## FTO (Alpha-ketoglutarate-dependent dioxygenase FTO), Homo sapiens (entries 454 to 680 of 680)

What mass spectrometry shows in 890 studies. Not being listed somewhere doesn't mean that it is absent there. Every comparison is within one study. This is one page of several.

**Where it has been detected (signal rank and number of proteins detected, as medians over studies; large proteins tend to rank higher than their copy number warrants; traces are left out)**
- high-grade glioma | #2700 of 4600 (1 study)
- Huh7 xenograft tumor (Homo sapiens with Mus musculus) | #2600 of 4400 (1 study)
- OE33 cells | #2900 of 5500 (1 study)
- A431 cells | #3500 of 7900 (3 studies, 1100 to 4300)
- blood outgrowth endothelial cells | #3600 of 8300 (1 study)
- SW1463 cells | #3700 of 8600 (1 study)
- tonsil | #2800 of 5000 (1 study)
- A1847 cells | #2600 of 4400 (1 study)
- RS4;11 cells | #3100 of 5800 (1 study)
- cerebral cortex | #3000 of 5500 (4 studies, 2400 to 3500)
- left ventricle | #3200 of 6200 (3 studies, 3100 to 3600)
- anterior lens capsule | #3000 of 5500 (1 study)
- colorectal tumor | #3600 of 8000 (2 studies, 3000 to 4200)
- pancreas | #3200 of 6300 (2 studies, 2500 to 3900)
- Ewing sarcoma cells | #3500 of 7300 (1 study)
- cardiac fibroblasts | #2500 of 3900 (1 study)
- peripheral blood leukemia cells | #3100 of 5700 (2 studies, 3000 to 3200)
- HBEC3-KT cells | #2800 of 4600 (1 study)
- right atrium | #3000 of 5200 (2 studies, 2800 to 3100)
- KMS-34 cells | #2800 of 4700 (1 study)
- IMR-90 cells | #3500 of 7500 (1 study)
- urothelial tumor cells | #2500 of 3700 (1 study)
- liver | #2900 of 4900 (9 studies, middle half 2500 to 3200)
- HCC1937 cells | #2600 of 4100 (1 study)
- breast tumor | #3000 of 5400 (2 studies, 2700 to 3300)
- skeletal muscle myotubes | #2500 of 3600 (1 study)
- exocrine pancreas parenchyma | #3200 of 5900 (1 study)
- skin | #2800 of 4700 (5 studies, 1800 to 3300)
- A549-ACE2 cells (Homo sapiens with Severe acute respiratory syndrome-related coronavirus) | #3100 of 5700 (1 study)
- jejunal enteroids | #3400 of 6700 (1 study)
- Mono-Mac-6 cells | #3200 of 6000 (1 study)
- thyroid gland | #2600 of 4000 (1 study)
- KM12SM cells | #3400 of 6700 (1 study)
- RH36 cells | #2700 of 4300 (1 study)
- PANC-1 cells | #3500 of 7200 (4 studies, 3200 to 3600)
- adrenal gland | #3500 of 6900 (2 studies, 3000 to 4000)
- coronary artery smooth muscle cells | #2700 of 4000 (1 study)
- OV81.2 cells | #3600 of 7200 (1 study)
- kidney | #3000 of 5200 (2 studies, 2200 to 3900)
- prostate cancer organoids | #3600 of 7100 (1 study)
- skull | #3000 of 5100 (1 study)
- AsPC-1 cells | #3500 of 6700 (1 study)
- lung tumor | #3300 of 5900 (2 studies, 2800 to 3800)
- HK-2 cells (Homo sapiens with Severe acute respiratory syndrome coronavirus 2) | #2800 of 4300 (1 study)
- metastatic pancreatic ductal adenocarcinoma tumor | #3600 of 7000 (1 study)
- iPSC-derived microglia | #3500 of 6700 (2 studies, 3000 to 4000)
- THP-1 macrophages (Homo sapiens with Vaccinia virus) | #3600 of 7200 (1 study)
- RPTEC/TERT1 cells | #2700 of 4000 (1 study)
- colon | #2900 of 4600 (4 studies, 1900 to 4200)
- MOLM-13 cells | #3300 of 5800 (3 studies, 1700 to 4600)
- DLD-1 cells | #4100 of 8900 (3 studies, 3100 to 4200)
- MM6 cells | #3300 of 5900 (1 study)
- endothelial cells | #2900 of 4300 (1 study)
- KGN cells | #2800 of 4100 (3 studies, 2200 to 2800)
- cultured adipocytes | #3400 of 6000 (1 study)
- colon organoids | #3800 of 7500 (1 study)
- ovarian carcinoma | #2900 of 4400 (1 study)
- THP-1 macrophages | #3300 of 5600 (3 studies, 3100 to 3800)
- Burkitt lymphoma tumor | #3100 of 4900 (1 study)
- frontal cortex | #3300 of 5500 (2 studies, 2700 to 3800)
- pelvis bone marrow | #3300 of 5500 (1 study)
- HPAF-II cells | #3100 of 4900 (1 study)
- N/TERT keratinocytes | #3100 of 4700 (1 study)
- AGS cells | #3200 of 5300 (3 studies, 3100 to 3400)
- hepatic stellate cells | #3600 of 6400 (1 study)
- H460 cells | #3600 of 6500 (1 study)
- NIH:OVCAR-3 cells | #3200 of 4900 (1 study)
- pancreatic stroma | #3300 of 5300 (1 study)
- OVSAHO cells | #3200 of 5000 (1 study)
- KM12C cells | #3700 of 6800 (1 study)
- kidney cortex | #3600 of 6200 (1 study)
- SK-N-SH cells (Homo sapiens with Severe acute respiratory syndrome coronavirus 2) | #3100 of 4600 (1 study)
- HCC827 cells | #3100 of 4500 (2 studies, 630 to 5600)
- iPSC-derived macrophages | #3900 of 7200 (2 studies, 3500 to 4400)
- H4 cells | #3400 of 5100 (1 study)
- liver metastasis | #4000 of 7000 (1 study)
- germinal vesicle oocytes | #3700 of 6000 (1 study)
- SNU-423 cells | #3900 of 6600 (1 study)
- left atrium | #3500 of 5300 (1 study)
- luminal progenitor cells | #3700 of 5800 (1 study)
- CD4+ CAR-T cells | #3500 of 5100 (1 study)
- TIG-3 cells | #4000 of 6700 (1 study)
- proximal tubular epithelial cells | #3900 of 6400 (1 study)
- Hep3B2.1-7 cells | #4000 of 6600 (1 study)
- D283 Med cells | #4900 of 9600 (1 study)
- soleus muscle | #3800 of 5800 (1 study)
- peripheral blood AML blasts | #3800 of 5500 (1 study)
- trophectoderm-like cells | #4700 of 8600 (1 study)
- VL-17A cells | #4000 of 6100 (1 study)
- induced hepatocytes | #4000 of 5900 (1 study)
- head and neck squamous cell carcinoma tumor | #5100 of 9200 (1 study)
- LS174T cells | #4100 of 6000 (1 study)
- jejunal mucosa | #4400 of 6400 (1 study)
- KM12 cells | #4500 of 6700 (1 study)
- organotypic epidermis | #4500 of 6700 (1 study)
- transplanted colon organoids | #4500 of 6700 (1 study)
- thoracic aorta | #4700 of 6800 (1 study)

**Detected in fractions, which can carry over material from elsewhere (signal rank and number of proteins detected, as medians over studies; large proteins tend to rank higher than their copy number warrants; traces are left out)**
- tumoroids, culture medium | #170 of 760 (1 study)
- fibroblasts, cytosol (Homo sapiens with Murine respirovirus) | #620 of 5900 (1 study)
- fibroblasts, cytosol | #650 of 6100 (1 study)
- LS1034 cells, culture medium | #1000 of 5700 (1 study)
- HEK293 cells, cytosol | #970 of 3500 (1 study)
- HEK293F cells, cytoplasm | #1300 of 5700 (1 study)
- HBEC34-KT cells, culture medium | #1200 of 5000 (1 study)
- HEK293F cells, nucleus | #1400 of 5100 (1 study)

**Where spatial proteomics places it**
- cytosol | U2OS cells, Flp-In 293 cells, HEK293 cells, SGBS adipocytes, CFBE41o- cells, A549 cells

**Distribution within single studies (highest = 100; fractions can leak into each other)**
- SK-BR-3 cells 100, BT-549 cells 95, HCC1954 cells 93, HCC1937 cells 84, down to MCF7 cells 48
- MDA-MB-453 cells 100, HCC1937 cells 96, MDA-MB-468 cells 75, BT-549 cells 72, down to SUM185PE cells 49
- PL-21 cells 100, SET-2 cells 91, KG-1a cells 87, OCI-AML3 cells 75, down to MM6 cells 33
- RPMI-7951 cells 100, A375 cells 96, SK-MEL-1 cells 62, G-361 cells 56, down to SK-MEL-3 cells 16
- HLE cells 100, SNU-387 cells 93, HepG2 cells 82, HLF cells 58, down to PLC/PRF/5 cells 21
- NCI-H2030 cells 100, NCI-H1975 cells 79, BLM cells 74, SK-MEL-147 cells 72, down to K562 cells 20
- Panc 10.05 cells 100, MIA PaCa-2 cells 58, SW1990 cells 38, PANC-1 cells 26, down to HPAC cells 10
- Jurkat cells 100, HepG2 cells 92, HEK293 cells 65, LNCaP cells 51, down to MCF7 cells 13
- HLE cells 100, SNU-387 cells 92, HepG2 cells 82, HLF cells 58, down to PLC/PRF/5 cells 21
- A2780 cells 100, IGROV1 cells 93, SK-OV-3 cells 75, ES-2 cells 75, down to CaOV3 cells 28
- fractions of neural stem cells: cytosol 100, whole 88, nucleus 28

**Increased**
- human A1847 ovarian cancer cells; thalidomide-degrader-resistant vs parental: 2x (n=4)
- chromatin fraction of human BLaER1 cells; 24 h after induction vs uninduced, both DMSO vehicle: 1.8x (n=3)
- human BT-549 breast cancer cells vs human MCF-10A breast epithelial cells; BT-549 triple-negative breast cancer cells vs non-tumorigenic MCF-10A cells: 1.7x (n=9)
- human Calu-3 cells; SARS-CoV-2 infection (24 h) vs mock: 1.8x (n=3)
- human cerebral organoids derived from stem cells; day 43 vs day 0 of differentiation: 1.4x (n=4)
- human cerebral organoids derived from stem cells; day 70 vs day 0 of differentiation: 1.6x (n=4)
- human cerebral organoids derived from stem cells; day 120 vs day 0 of differentiation: 1.6x (n=4)
- 10-week cortical organoids differentiated from human induced pluripotent stem cells vs human induced pluripotent stem cells (UCLiOO017-A-1 line); cortical organoids (IDMA medium) vs undifferentiated iPSCs: 2x (n=3)
- human neocortex-derived neuroepithelial stem cell cultures; 120 days of differentiation vs undifferentiated stem cells: 1.5x (n=2)
- embryoid bodies differentiated from human hi12 iPSCs vs human hi12 induced pluripotent stem cells; embryoid bodies vs iPSCs: 1.6x (n=3)
- embryoid bodies differentiated from human H9 embryonic stem cells vs human H9 embryonic stem cells; embryoid body differentiation vs undifferentiated stem cells: 1.5x (n=3)
- embryoid bodies differentiated from human HS980 embryonic stem cells vs human HS980 embryonic stem cells; embryoid body differentiation vs undifferentiated stem cells: 1.4x (n=3)
- human HAP1 cells; IFNα2a vs untreated, in USP18 knockout: 1.7x (n=3)
- human HCC827 lung adenocarcinoma cells; gefitinib-resistant HCC827/GR vs parental HCC827: 1.5x (n=3)
- human hiPSC-derived Ngn2-induced neurons vs human hiPSCs; Ngn2-induced neurons (18 days) vs hiPSCs: 2.6x (n=2)
- H9 human embryonic stem cells differentiating into induced neurons by NGN2 induction; day 2 vs day 0 of neuronal differentiation: 1.6x (n=2)
- H9 human embryonic stem cells differentiating into induced neurons by NGN2 induction; day 4 vs day 0 of neuronal differentiation: 1.9x (n=2)
- H9 human embryonic stem cells differentiating into induced neurons by NGN2 induction; day 6 vs day 0 of neuronal differentiation: 1.9x (n=2)
- H9 human embryonic stem cells differentiating into induced neurons by NGN2 induction; day 8 vs day 0 of neuronal differentiation: 1.6x (n=2); this study has 2 more such comparisons
- human iPSC-derived NGN2-induced glial-free excitatory neurons (igNeurons) differentiated from iPSCs; 9 days of differentiation vs undifferentiated iPSCs: 2.1x (n=3)
- human iPSC-derived cells carrying doxycycline-inducible NGN2, cultured feeder-free; day 7 of neuronal induction vs undifferentiated iPSCs: 1.8x (n=3)
- human NGN3-inducible iPSC-derived neurons (NGN3m line) differentiated in culture; day 3 vs day 0 of doxycycline-induced NGN3 differentiation: 1.7x (n=3)
- human K029A melanoma cells; chronic BRAF-inhibitor resistant vs parental, both DMSO-treated: 1.8x (n=3)
- human K562 cells with SNORD98 gene inactivated; PMA vs untreated, in SNORD98-inactivated cells: 1.6x (n=4)
- human MCF7 breast cancer cells; STARD7 shRNA knockdown vs control shRNA: 1.5x (n=3)
- human MCF7 breast cancer cells; tamoxifen-resistant (TAMR) vs parental, both serum-starved and unstimulated: 1.5x (n=3)
- formalin-fixed paraffin-embedded pancreas tissue from people; pancreatoblastoma vs normal: 1.6x (n=9)
- formalin-fixed paraffin-embedded pancreas tissue from people; pancreatoblastoma vs acinar cell carcinoma: 1.9x (n=10)
- human pluripotent stem cells differentiating into cerebral organoids; 4 days vs 0 min of differentiation: 1.4x (n=4)
- post-mortem middle temporal lobe grey matter from human donors; early-onset Alzheimer's disease vs age-matched cognitively unimpaired younger controls: 1.7x (n=11)
- human naive pluripotent stem cells differentiated in 2D culture toward trophectoderm; 2% DMSO vs N2B27 medium without DMSO: 1.5x
- chromatin fraction of human U2OS ARH3 knockout cells; olaparib vs DMSO, both ARH3 knockout with 90 min H2O2: 3.1x (n=4)

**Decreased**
- human 1BR3-hTERT immortalized fibroblasts; 6 Gy irradiation (48 h) vs untreated, in PBRM1 knockout cells: 1.5x (n=2)
- human A549 lung carcinoma cells; PRDX6 knockdown vs control siRNA: 1.5x (n=3)
- differentiated epithelial cells of human colon organoids grown in vitro vs stem cells of human colon organoids grown in vitro; differentiated cells vs stem cells: 1.6x (n=3)
- colorectal cancer patient-derived organoid cells expanded in culture; interferon gamma (600 ng/ml, 48 h) vs DMSO vehicle control: 1.4x (n=3)
- laser-microdissected epithelial cells from human fallopian tube lesions and high-grade serous carcinoma; invasive carcinoma vs FOXJ1-negative epithelium: 1.5x (n=6)
- human HCT116 colorectal carcinoma cells; auranofin vs untreated control: 1.6x (n=3)
- human HEK293T cells; cPDS vs untreated: 1.7x (n=5)
- hepatic progenitor cells (day 9 of differentiation) derived from human embryonic stem cells; HNF4A SUMO consensus motif mutant (K365R, D367A) vs wild type, at day 9: 1.5x (n=4)
- human HepG2 cells; simvastatin (25 µM, 48 h) vs vehicle control: quantified only in control (n=3, technical repeats)
- human HMC3 microglial cells; narciclasine (24 h) vs DMSO: 2.2x (n=3)
- human HMC3 microglial cells; Torin2 (24 h) vs DMSO: 2.4x (n=3)
- human HT-1080 fibrosarcoma cells; miR-940 overexpression vs control pre-miR transfection: 3.1x (n=4)
- human hTERT RPE-1 retinal pigment epithelial cells; ionizing radiation-induced senescence vs proliferating cells: 1.6x (n=4)
- proliferative early-passage human IMR90 lung fibroblasts; hydrogen peroxide (2 h, lysed 24 h later) vs untreated: 1.6x (n=3)
- human iPSC-derived cardiomyocytes; day 60 vs day 5 of maturation, wild type: 3.1x (n=3)
- human iPSC-derived cortical neurons; HTT antisense oligonucleotide vs non-targeting control antisense oligonucleotide: 23x (n=5)
- human NGN3-inducible iPSC-derived neurons (NGN3m line) differentiated in culture; day 5 vs day 3 of doxycycline-induced NGN3 differentiation: 2.2x (n=3)
- human Ff-I01 iPSCs differentiated into hepatocyte-like cells in 2D culture; day 7 of differentiation vs day 0 iPSCs: 1.7x (n=3)
- human Ff-I01 iPSCs differentiated into hepatocyte-like cells in 2D culture; day 9 of differentiation vs day 0 iPSCs: 1.6x (n=3)
- human Ff-I01 iPSCs differentiated into hepatocyte-like cells in 2D culture; day 11 of differentiation vs day 0 iPSCs: 2x (n=3)
- human Ff-I01 iPSCs differentiated into hepatocyte-like cells in 2D culture; day 13 of differentiation vs day 0 iPSCs: 2.9x (n=3); this study has 2 more such comparisons
- human jejunal enteroids derived from adult stem cells; basal-out suspension culture vs Matrigel culture, both in differentiation medium for 6 days: 3.2x (n=4)
- human jejunal enteroids derived from adult stem cells; apical-out suspension culture vs Matrigel culture, both in differentiation medium for 6 days: 15x (n=4)
- human LNCaP cells grown in charcoal-stripped serum medium; 10 nM R1881 vs ethanol vehicle: 1.6x (n=3)
- monocyte-derived myeloid cells from healthy human blood donors vs monocytes from healthy human blood donors; M1 macrophages vs monocytes: 1.9x (n=3)
- monocyte-derived myeloid cells from healthy human blood donors vs monocytes from healthy human blood donors; M2 macrophages vs monocytes: 1.9x (n=3)
- human MDA-MB-231 breast cancer cells; palbociclib (7 days) vs DMSO, in serum-containing medium: 1.5x (n=2)
- human MDA-MB-231 breast cancer cells; palbociclib (7 days) vs DMSO, serum-free medium for the last 24 h: 1.4x (n=3)
- human MDA-MB-231 breast cancer cells vs human MCF-10A breast epithelial cells; MDA-MB-231 triple-negative breast cancer cells vs non-tumorigenic MCF-10A cells: 3.8x (n=9)
- WHO grade I meningioma tumour tissue from patients; formalin-fixed paraffin-embedded vs fresh frozen preservation: 1.7x (n=8)
- primary human myotubes differentiated in culture from skeletal muscle myoblasts in serum-free medium; day 10 vs day 1 of differentiation, without IGF1: 1.7x (n=4)
- primary human myotubes differentiated in culture from skeletal muscle myoblasts in serum-free medium; day 10 vs day 1 of differentiation, with IGF1: 1.8x (n=4)
- human PC3 prostate cancer cells vs human RWPE-1 benign prostate epithelial cells; PC3 prostate cancer cells vs benign RWPE-1 cells, both in MEM: 1.9x (n=3)
- human ReNcell neural stem cells differentiated into neurons; day 8 vs day 0 of neuronal induction, 3D culture: 1.6x (n=2)
- human ReNcell neural stem cells differentiated into neurons; day 18 vs day 0 of neuronal induction, 3D culture: 2.1x (n=2)
- human SKOV3-IP1 ovarian cancer cells; 500 nM decitabine vs untreated: 1.6x (n=3)
- human SW620 colorectal cancer cells; oxaliplatin vs untreated, both with OGT knockdown: 2.8x (n=3)
- PMA-differentiated human THP-1 macrophages vs human THP-1 cells; PMA-differentiated M0 macrophages vs undifferentiated THP-1 monocytes: 1.8x (n=3)
- tissue-engineered human veins; reconditioning with whole blood vs decellularized: 1.7x (n=15)

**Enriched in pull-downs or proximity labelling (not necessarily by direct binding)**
- streptavidin BioID pull-downs from human HEK293 T-REx Flp-In cells; BirA*-FTO pull-down vs NLS-BirA*: 310000x (n=4)
- Strep-HA-tag pull-downs from doxycycline-induced human HEK293 Flp-In T-REx cells; N-terminally tagged UBASH3B pull-down vs GFP control pull-down: 3.3x (n=3)
- pull-downs with recombinant K57A-Rlig1 from lysates of human HEK293 Rlig1-knockout cells vs pull-downs with beads alone from lysates of human HEK293 Rlig1-knockout cells; K57A-Rlig1 pull-down vs bead control, menadione-treated cells: 3.6x (n=3)
- anti-FLAG pull-downs from human HEK293T cells; FLAG-USP19 pull-down vs FLAG-MXRA8 pull-down: quantified only in USP19 bait (n=4)
- streptavidin pull-downs of biotinylated proteins from live human HEK293T cells expressing APEX2 constructs; APEX2-lamin A fusion vs free APEX2: 3.3x (n=4)
- anti-FLAG pull-downs from human HEK293T cells; NUDT5 Y74F-3xFlag pull-down vs untagged control pull-down: 2.3x (n=3, technical repeats)
- XO44 probe pull-downs from human MV4-11 cells; 1 µM XO44 probe vs no probe (DMSO only): quantified only in Probe only (n=2)
- anti-GFP pull-downs from human U2OS cells; GFP-VPS4a pull-down vs GFP control pull-down: quantified only in VPS4a bait (n=3)

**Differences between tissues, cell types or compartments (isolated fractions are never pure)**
- Homo sapiens; primary adipocytes vs stromal vascular fraction: 2x lower (n=7)
- Homo sapiens CD4+ T cells; nucleus vs cytosol, resting cells: 3.9x lower (n=3)
- Homo sapiens CD4+ T cells; membrane/organelle fraction vs cytosol, resting cells: 2.4x lower (n=3)
- cortical brain tissue of healthy adult humans; isolated cerebral vessels vs bulk cortical tissue: 3.3x lower (n=4)
- Homo sapiens; cultured fibroblasts vs cultured keratinocytes: 3.3x higher (n=5)
- Homo sapiens; HCT116 vs HCT15 cells, both with BSA vehicle: 2x higher (n=6)
- human HEK293T cells expressing cleavable epitope-tagged REEP5; microsomes vs cell lysate: 1.3x lower (n=3)
- human HEK293T cells expressing cleavable epitope-tagged SEC61b; microsomes vs cell lysate: 1.8x lower (n=3)
- Homo sapiens; HepG2 cells vs PH5CH hepatocytes: 2.1x higher (n=3)
- Homo sapiens; HLE cells vs PH5CH hepatocytes: 2.2x higher (n=3)
- Homo sapiens; KURAMOCHI vs CAOV3 cells: 2x higher (n=6)
- Homo sapiens; liver sinusoidal endothelial cells vs hepatocytes: 4.3x higher (n=3)
- human neural stem cells; nucleus vs whole cell input: 2.9x lower (n=4)
- human neural stem cells; nucleus vs cytosol: 3.4x lower (n=4)
- Homo sapiens; hSYN1::dTomato+ neurons vs SOX2::EGFP+ progenitors at day 40: 1.3x higher (n=3)
- Homo sapiens; hSYN1::dTomato+ neurons vs SOX2::EGFP+ progenitors at day 60: 1.4x higher (n=3)
- Homo sapiens; hSYN1::dTomato+ neurons vs SOX2::EGFP+ progenitors at day 90: 1.3x higher (n=3)
- Homo sapiens; islets vs exocrine tissue, non-pregnant: 1.7x higher (n=6)
- Homo sapiens; PC3 vs 22RV1 cells, both vehicle controls in full medium: 2.2x lower (n=2)
- Homo sapiens; RKO cells vs iPSCs: 1.4x higher (n=3)
- Homo sapiens; fibroblast-like synoviocytes vs mesenchymal stromal cells: 1.7x higher (n=5)

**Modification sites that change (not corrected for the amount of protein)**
- S173 phosphorylation (Q9C0B1): human ML-1 cells; 10% serum (10 min) vs untreated: 3.9x higher (n=4)
- S256 phosphorylation (Q9C0B1): differentiated human SGBS adipocytes at day 12 vs human SGBS preadipocytes; differentiated adipocytes (solvent) vs preadipocytes: 2.1x higher (n=4)
- S256 phosphorylation (Q9C0B1): human U251 glioblastoma cells; 10 µM L41 (72 h) vs untreated: 1.6x higher (n=4)
- S256 phosphorylation (Q9C0B1): human U2OS osteosarcoma cells; ionizing irradiation vs untreated, urea lysis: 3.2x higher (n=3)
- S256 phosphorylation (Q9C0B1): human U2OS osteosarcoma cells; ionizing irradiation vs untreated, RNA-Bee lysis: 3.8x higher (n=3)
- S260 phosphorylation (Q9C0B1): human U251 glioblastoma cells; 10 µM L41 (72 h) vs untreated: 2.4x higher (n=4)
- S260 phosphorylation (Q9C0B1): human U2OS osteosarcoma cells; ionizing irradiation vs untreated, urea lysis: 3.8x higher (n=3)
- S260 phosphorylation (Q9C0B1): human U2OS osteosarcoma cells; ionizing irradiation vs untreated, RNA-Bee lysis: 4x higher (n=3)
- T4 phosphorylation (Q9C0B1): human pluripotent stem cells differentiating into cerebral organoids; 4 days vs 0 min of differentiation: 1.3x higher (n=4)
- T4 phosphorylation (Q9C0B1): human SW-480 colorectal adenocarcinoma cells; LB-100 (4 µM, 12 h) vs untreated: 1.8x higher (n=4)